## Solanum lycopersicum A0A3Q7JW47 – Uncharacterized protein

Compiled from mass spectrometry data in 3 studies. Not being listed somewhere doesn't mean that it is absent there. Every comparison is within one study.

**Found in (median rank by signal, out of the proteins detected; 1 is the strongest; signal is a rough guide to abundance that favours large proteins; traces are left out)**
• leaf: rank 460 of 2100 (1 study)
• stamen: rank 840 of 2100 (1 study)

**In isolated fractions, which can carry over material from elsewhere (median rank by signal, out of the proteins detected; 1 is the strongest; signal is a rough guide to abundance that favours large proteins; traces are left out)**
• phloem exudate: rank 180 of 1900 (1 study)